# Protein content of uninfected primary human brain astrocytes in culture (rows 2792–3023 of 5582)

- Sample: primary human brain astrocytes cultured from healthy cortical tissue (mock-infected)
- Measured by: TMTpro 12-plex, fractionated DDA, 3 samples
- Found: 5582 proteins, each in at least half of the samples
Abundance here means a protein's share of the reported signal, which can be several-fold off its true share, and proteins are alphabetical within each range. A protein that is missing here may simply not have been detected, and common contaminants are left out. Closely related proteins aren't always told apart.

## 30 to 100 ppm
gene name,accession,protein
ABLIM1,O14639,Actin-binding LIM protein 1
ADAMTSL1,Q8N6G6,ADAMTS-like protein 1
AGL,P35573,Glycogen debranching enzyme
AKT1,P31749,RAC-alpha serine/threonine-protein kinase
ALDH5A1,P51649,"Succinate-semialdehyde dehydrogenase, mitochondrial"
ALDOC,P09972,Fructose-bisphosphate aldolase C
AMIGO2,Q86SJ2,Amphoterin-induced protein 2
ANGPTL4,Q9BY76,Angiopoietin-related protein 4
APPL1,Q9UKG1,DCC-interacting protein 13-alpha
ARHGAP17,Q68EM7,Rho GTPase-activating protein 17
ARMC1,Q9NVT9,Armadillo repeat-containing protein 1
ASMTL,O95671,Probable bifunctional dTTP/UTP pyrophosphatase/methyltransferase protein
ATG9A,Q7Z3C6,Autophagy-related protein 9A
B4GALT1,P15291,"Beta-1,4-galactosyltransferase 1"
BAIAP2,Q9UQB8,BAR/IMD domain-containing adapter protein 2
BCAS2,O75934,Pre-mRNA-splicing factor SPF27
BCL2L1,Q07817,Bcl-2-like protein 1
BDH1,Q02338,"D-beta-hydroxybutyrate dehydrogenase, mitochondrial"
BRI3BP,Q8WY22,BRI3-binding protein
BTN2A1,Q7KYR7,Butyrophilin subfamily 2 member A1
CAMK2G,Q13555,Calcium/calmodulin-dependent protein kinase type II subunit gamma
CCDC127,Q96BQ5,Coiled-coil domain-containing protein 127
CCDC51,Q96ER9,Mitochondrial potassium channel
CCDC80,Q76M96,Coiled-coil domain-containing protein 80
CCL2,P13500,C-C motif chemokine 2
CD2BP2,O95400,CD2 antigen cytoplasmic tail-binding protein 2
CD74,P04233,HLA class II histocompatibility antigen gamma chain
CDC42BPA,Q5VT25,Serine/threonine-protein kinase MRCK alpha
CETN2,P41208,Centrin-2
CHAMP1,Q96JM3,Chromosome alignment-maintaining phosphoprotein 1
CNOT2,Q9NZN8,CCR4-NOT transcription complex subunit 2
COG2,Q14746,Conserved oligomeric Golgi complex subunit 2
COG5,Q9UP83,Conserved oligomeric Golgi complex subunit 5
COG6,Q9Y2V7,Conserved oligomeric Golgi complex subunit 6
COX15,Q7KZN9,Heme A synthase COX15
CROT,Q9UKG9,Peroxisomal carnitine O-octanoyltransferase
CTSF,Q9UBX1,Cathepsin F
CXCL6,P80162,C-X-C motif chemokine 6
DDX54,Q8TDD1,ATP-dependent RNA helicase DDX54
DFFA,O00273,DNA fragmentation factor subunit alpha
DGUOK,Q16854,"Deoxyguanosine kinase, mitochondrial"
DIXDC1,Q155Q3,Dixin
DLGAP4,Q9Y2H0,Disks large-associated protein 4
DPP9,Q86TI2,Dipeptidyl peptidase 9
DUSP3,P51452,Dual specificity protein phosphatase 3
EDEM3,Q9BZQ6,ER degradation-enhancing alpha-mannosidase-like protein 3
EFNB2,P52799,Ephrin-B2
EIF2B3,Q9NR50,Translation initiation factor eIF2B subunit gamma
ELOA,Q14241,Elongin-A
ERG28,Q9UKR5,Ergosterol biosynthetic protein 28 homolog
ERMP1,Q7Z2K6,Endoplasmic reticulum metallopeptidase 1
EXOC6B,Q9Y2D4,Exocyst complex component 6B
EXOSC7,Q15024,Exosome complex component RRP42
FABP5,Q01469,Fatty acid-binding protein 5
FAM177A1,Q8N128,Protein FAM177A1
FDX1,P10109,"Adrenodoxin, mitochondrial"
FMNL3,Q8IVF7,Formin-like protein 3
FUNDC2,Q9BWH2,FUN14 domain-containing protein 2
GABARAP,O95166,Gamma-aminobutyric acid receptor-associated protein
GALNT5,Q7Z7M9,Polypeptide N-acetylgalactosaminyltransferase 5
GMDS,O60547,"GDP-mannose 4,6 dehydratase"
GNPDA1,P46926,Glucosamine-6-phosphate deaminase 1
GOLPH3,Q9H4A6,Golgi phosphoprotein 3
GPNMB,Q14956,Transmembrane glycoprotein NMB
GPR108,Q9NPR9,Protein GPR108
GRWD1,Q9BQ67,Glutamate-rich WD repeat-containing protein 1
GTF2E1,P29083,General transcription factor IIE subunit 1
GTF3C1,Q12789,General transcription factor 3C polypeptide 1
GTF3C4,Q9UKN8,General transcription factor 3C polypeptide 4
GTPBP1,O00178,GTP-binding protein 1
H2AC21,Q8IUE6,Histone H2A type 2-B
HCCS,P53701,Holocytochrome c-type synthase
HK2,P52789,Hexokinase-2
HSD17B11,Q8NBQ5,Estradiol 17-beta-dehydrogenase 11
IGFBP3,P17936,Insulin-like growth factor-binding protein 3
IGFBP5,P24593,Insulin-like growth factor-binding protein 5
INTS1,Q8N201,Integrator complex subunit 1
IRF2BPL,Q9H1B7,Probable E3 ubiquitin-protein ligase IRF2BPL
ITGA1,P56199,Integrin alpha-1
ITGA6,P23229,Integrin alpha-6
KDM3B,Q7LBC6,Lysine-specific demethylase 3B
KPNA1,P52294,Importin subunit alpha-5
LAMTOR2,Q9Y2Q5,Ragulator complex protein LAMTOR2
LAMTOR4,Q0VGL1,Ragulator complex protein LAMTOR4
LARP4,Q71RC2,La-related protein 4
LDAH,Q9H6V9,Lipid droplet-associated hydrolase
LOX,P28300,Protein-lysine 6-oxidase
LOXL3,P58215,Lysyl oxidase homolog 3
LRRFIP1,Q32MZ4,Leucine-rich repeat flightless-interacting protein 1
LSG1,Q9H089,Large subunit GTPase 1 homolog
LTBP1,Q14766,Latent-transforming growth factor beta-binding protein 1
LYAR,Q9NX58,Cell growth-regulating nucleolar protein
LYZ,P61626,Lysozyme C
MAPK9,P45984,Mitogen-activated protein kinase 9
MAPT,P10636,Microtubule-associated protein tau
MBNL1,Q9NR56,Muscleblind-like protein 1
MEMO1,Q9Y316,Protein MEMO1
MFAP2,P55001,Microfibrillar-associated protein 2
MGAT4B,Q9UQ53,"Alpha-1,3-mannosyl-glycoprotein 4-beta-N-acetylglucosaminyltransferase B"
MICALL2,Q8IY33,MICAL-like protein 2
MIDEAS,Q6PJG2,Mitotic deacetylase-associated SANT domain protein
MOB1B,Q7L9L4,MOB kinase activator 1B
MOSPD2,Q8NHP6,Motile sperm domain-containing protein 2
MPP2,Q14168,MAGUK p55 subfamily member 2
MRPL18,Q9H0U6,Large ribosomal subunit protein uL18m
MRPL20,Q9BYC9,Large ribosomal subunit protein bL20m
MRPL47,Q9HD33,Large ribosomal subunit protein uL29m
MRPS15,P82914,Small ribosomal subunit protein uS15m
MRPS17,Q9Y2R5,Small ribosomal subunit protein uS17m
MRRF,Q96E11,"Ribosome-recycling factor, mitochondrial"
MSH2,P43246,DNA mismatch repair protein Msh2
MSRB3,Q8IXL7,Methionine-R-sulfoxide reductase B3
MT-CO3,P00414,Cytochrome c oxidase subunit 3
MT2A,P02795,Metallothionein-2
NAA10,P41227,N-alpha-acetyltransferase 10
NCBP3,Q53F19,Nuclear cap-binding protein subunit 3
NCK1,P16333,SH2/SH3 adapter protein NCK1
NCS1,P62166,Neuronal calcium sensor 1
NDUFS4,O43181,"NADH dehydrogenase [ubiquinone] iron-sulfur protein 4, mitochondrial"
NHERF2,Q15599,Na(+)/H(+) exchange regulatory cofactor NHE-RF2
NIF3L1,Q9GZT8,NIF3-like protein 1
NKRF,O15226,NF-kappa-B-repressing factor
NOL11,Q9H8H0,Nucleolar protein 11
NOTCH2,Q04721,Neurogenic locus notch homolog protein 2
NOVA2,Q9UNW9,RNA-binding protein Nova-2
NPEPL1,Q8NDH3,Probable aminopeptidase NPEPL1
NT5C3A,Q9H0P0,Cytosolic 5'-nucleotidase 3A
NUP58,Q9BVL2,Nucleoporin p58/p45
PAF1,Q8N7H5,RNA polymerase II-associated factor 1 homolog
PDCD5,O14737,Programmed cell death protein 5
PDK3,Q15120,"[Pyruvate dehydrogenase (acetyl-transferring)] kinase isozyme 3, mitochondrial"
PEDS1,A5PLL7,Plasmanylethanolamine desaturase 1
PHIP,Q8WWQ0,PH-interacting protein
PIN1,Q13526,Peptidyl-prolyl cis-trans isomerase NIMA-interacting 1
PIP5K1A,Q99755,Phosphatidylinositol 4-phosphate 5-kinase type-1 alpha
PIPOX,Q9P0Z9,Peroxisomal sarcosine oxidase
PLCG1,P19174,"1-phosphatidylinositol 4,5-bisphosphate phosphodiesterase gamma-1"
PLIN2,Q99541,Perilipin-2
POLR1C,O15160,DNA-directed RNA polymerases I and III subunit RPAC1
PPHLN1,Q8NEY8,Periphilin-1
PPL,O60437,Periplakin
PPOX,P50336,Protoporphyrinogen oxidase
PPP2R5E,Q16537,Serine/threonine-protein phosphatase 2A 56 kDa regulatory subunit epsilon isoform
PTPN12,Q05209,Tyrosine-protein phosphatase non-receptor type 12
PTPRK,Q15262,Receptor-type tyrosine-protein phosphatase kappa
RAB4B,P61018,Ras-related protein Rab-4B
RAB6B,Q9NRW1,Ras-related protein Rab-6B
RABGAP1,Q9Y3P9,Rab GTPase-activating protein 1
RAD21,O60216,Double-strand-break repair protein rad21 homolog
RAD23A,P54725,UV excision repair protein RAD23 homolog A
RANBP3,Q9H6Z4,Ran-binding protein 3
RANBP6,O60518,Ran-binding protein 6
RARS2,Q5T160,"Probable arginine--tRNA ligase, mitochondrial"
RBFOX2,O43251,RNA binding protein fox-1 homolog 2
RBM22,Q9NW64,Pre-mRNA-splicing factor RBM22
RBM38,Q9H0Z9,RNA-binding protein 38
RBMS2,Q15434,"RNA-binding motif, single-stranded-interacting protein 2"
RBX1,P62877,E3 ubiquitin-protein ligase RBX1
RDH13,Q8NBN7,Retinol dehydrogenase 13
RPRD1B,Q9NQG5,Regulation of nuclear pre-mRNA domain-containing protein 1B
RRP1,P56182,Ribosomal RNA processing protein 1 homolog A
RRP8,O43159,Ribosomal RNA-processing protein 8
RTF1,Q92541,RNA polymerase-associated protein RTF1 homolog
S100A8,P05109,Protein S100-A8
SCYL2,Q6P3W7,SCY1-like protein 2
SDR39U1,Q9NRG7,Epimerase family protein SDR39U1
SEC24B,O95487,Protein transport protein Sec24B
SERINC1,Q9NRX5,Serine incorporator 1
SHC1,P29353,SHC-transforming protein 1
SLC12A9,Q9BXP2,Solute carrier family 12 member 9
SLC26A2,P50443,Sulfate transporter
SLC30A1,Q9Y6M5,Proton-coupled zinc antiporter SLC30A1
SLC35A4,L0R6Q1,SLC35A4 upstream open reading frame protein
SMARCA2,P51531,SWI/SNF-related matrix-associated actin-dependent regulator of chromatin subfamily A member 2
SMARCD2,Q92925,SWI/SNF-related matrix-associated actin-dependent regulator of chromatin subfamily D member 2
SMC2,O95347,Structural maintenance of chromosomes protein 2
SMIM15,Q7Z3B0,Small integral membrane protein 15
SMNDC1,O75940,Survival of motor neuron-related-splicing factor 30
SNAP29,O95721,Synaptosomal-associated protein 29
SNRPE,P62304,Small nuclear ribonucleoprotein E
SNX9,Q9Y5X1,Sorting nexin-9
SPATS2,Q86XZ4,Spermatogenesis-associated serine-rich protein 2
SPR,P35270,Sepiapterin reductase
SRPK1,Q96SB4,SRSF protein kinase 1
SRPX,P78539,Sushi repeat-containing protein SRPX
SRPX2,O60687,Sushi repeat-containing protein SRPX2
STAG2,Q8N3U4,Cohesin subunit SA-2
STK24,Q9Y6E0,Serine/threonine-protein kinase 24
STRIP1,Q5VSL9,Striatin-interacting protein 1
SUMO2,P61956,Small ubiquitin-related modifier 2
TEX264,Q9Y6I9,Testis-expressed protein 264
TGFBR1,P36897,TGF-beta receptor type-1
TGOLN2,O43493,Trans-Golgi network integral membrane protein 2
TIA1,P31483,Cytotoxic granule associated RNA binding protein TIA1
TIMMDC1,Q9NPL8,"Complex I assembly factor TIMMDC1, mitochondrial"
TIPRL,O75663,TIP41-like protein
TMCO1,Q9UM00,Calcium load-activated calcium channel
TMEM165,Q9HC07,Putative divalent cation/proton antiporter TMEM165
TMEM205,Q6UW68,Transmembrane protein 205
TMOD2,Q9NZR1,Tropomodulin-2
TMX2,Q9Y320,Thioredoxin-related transmembrane protein 2
TOM1,O60784,Target of Myb1 membrane trafficking protein
TP53RK,Q96S44,EKC/KEOPS complex subunit TP53RK
TPST2,O60704,Protein-tyrosine sulfotransferase 2
TRIQK,Q629K1,Triple QxxK/R motif-containing protein
TRMT6,Q9UJA5,tRNA (adenine(58)-N(1))-methyltransferase non-catalytic subunit TRM6
TVP23C,Q96ET8,Golgi apparatus membrane protein TVP23 homolog C
TYMP,P19971,Thymidine phosphorylase
UBAC2,Q8NBM4,Ubiquitin-associated domain-containing protein 2
UBL5,Q9BZL1,Ubiquitin-like protein 5
UBQLN2,Q9UHD9,Ubiquilin-2
UBXN6,Q9BZV1,UBX domain-containing protein 6
UCHL3,P15374,Ubiquitin carboxyl-terminal hydrolase isozyme L3
UMPS,P11172,Uridine 5'-monophosphate synthase
UPF2,Q9HAU5,Regulator of nonsense transcripts 2
UQCC1,Q9NVA1,Ubiquinol-cytochrome c reductase complex assembly factor 1
UQCR10,Q9UDW1,Cytochrome b-c1 complex subunit 9
UXS1,Q8NBZ7,UDP-glucuronic acid decarboxylase 1
VIPAS39,Q9H9C1,Spermatogenesis-defective protein 39 homolog
VMA12,Q8N511,Vacuolar ATPase assembly protein VMA12
VPS13A,Q96RL7,Intermembrane lipid transfer protein VPS13A
VPS28,Q9UK41,Vacuolar protein sorting-associated protein 28 homolog
VRK1,Q99986,Serine/threonine-protein kinase VRK1
WDR36,Q8NI36,WD repeat-containing protein 36
WDR48,Q8TAF3,WD repeat-containing protein 48
WDR77,Q9BQA1,Methylosome protein WDR77
YIPF4,Q9BSR8,Protein YIPF4
ZC3H7B,Q9UGR2,Zinc finger CCCH domain-containing protein 7B
ZFP36L1,Q07352,mRNA decay activator protein ZFP36L1
ZFPL1,O95159,Zinc finger protein-like 1
ZMAT2,Q96NC0,Zinc finger matrin-type protein 2
ZMYND8,Q9ULU4,MYND-type zinc finger-containing chromatin reader ZMYND8